# CHLRE_03g185550v5 Sedoheptulose-1,7-bisphosphatase, chloroplastic in Chlamydomonas reinhardtii

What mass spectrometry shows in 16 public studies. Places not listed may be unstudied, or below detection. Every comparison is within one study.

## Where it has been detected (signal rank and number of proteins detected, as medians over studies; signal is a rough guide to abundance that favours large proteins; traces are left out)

- cultured cells; no. 49 of 2400 (14 studies, middle half 44 to 110)

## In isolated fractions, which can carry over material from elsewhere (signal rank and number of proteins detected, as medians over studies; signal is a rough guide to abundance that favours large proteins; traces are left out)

- cultured cells, extracellular vesicles; no. 280 of 1400 (1 study)
- cultured cells, thylakoids; no. 440 of 2200 (1 study)